## Ptprs – Receptor-type tyrosine-protein phosphatase S in Rattus norvegicus

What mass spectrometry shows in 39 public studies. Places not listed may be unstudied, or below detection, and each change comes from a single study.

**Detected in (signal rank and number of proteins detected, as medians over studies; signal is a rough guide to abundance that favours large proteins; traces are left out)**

- cortical neurons: rank 520 of 4700 (1 study)
- neurointermediate lobe of pituitary: rank 670 of 7400 (2 studies, 530 to 800)
- lateral septum: rank 570 of 3800 (1 study)
- frontal cortex: rank 960 of 5800 (2 studies, 880 to 1000)
- medial amygdala: rank 950 of 4500 (1 study)
- cerebrospinal fluid: rank 430 of 730 (2 studies, 330 to 520)
- medial prefrontal cortex: rank 1100 of 4500 (1 study)
- nucleus accumbens: rank 1300 of 5900 (2 studies, 1000 to 1700)
- heart ventricle: rank 910 of 2100 (1 study)
- hippocampus: rank 1400 of 4000 (9 studies, middle half 1100 to 1700)
- neocortex: rank 1300 of 3300 (1 study)
- spinal cord: rank 1900 of 6200 (3 studies, 1400 to 4000)
- brain: rank 1500 of 3300 (5 studies, 1000 to 1900)
- kidney: rank 1600 of 2900 (1 study)
- lung: rank 2700 of 6400 (2 studies, 1100 to 4300)
- cerebellum molecular layer: rank 2400 of 5100 (1 study)
- cerebellar white matter: rank 2400 of 4900 (1 study)
- spleen: rank 1800 of 2600 (1 study)
- heart: rank 3500 of 6500 (2 studies, 3100 to 3900)
- cultured neuronal cells: rank 3600 of 6300 (1 study)
- INS-1E cells: rank 6900 of 10000 (1 study)

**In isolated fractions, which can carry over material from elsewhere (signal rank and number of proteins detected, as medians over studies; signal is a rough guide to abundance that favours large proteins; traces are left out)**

- cultured neurons, membranes: rank 110 of 2300 (1 study)
- hippocampus, synaptoneurosomes: rank 210 of 3800 (1 study)
- L6 myoblasts, membranes: rank 410 of 6200 (1 study)
- frontal cortex, synaptosomes: rank 600 of 6700 (1 study)
- prefrontal cortex, synaptosomes: rank 410 of 1800 (1 study)

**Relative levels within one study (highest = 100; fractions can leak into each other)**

- brain 100, lung 65, kidney 30, spleen 26, down to testis 11

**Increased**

- VAMP7 knockout vs wild type [secreted proteins in the culture medium of rat PC12 cells]: 2.5x (n=3)

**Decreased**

- 3 days of differentiation vs undifferentiated myoblasts [membrane-enriched fraction of rat L6 myoblast cell line differentiated into myotubes]: 1.4x (n=3)
- 6 h after oleic acid vs before treatment [lung tissue of rats]: 1.5x (n=3)

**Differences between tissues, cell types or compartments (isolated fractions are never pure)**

- liver vs brain [Rattus norvegicus]: 4.2x lower (n=8, technical repeats)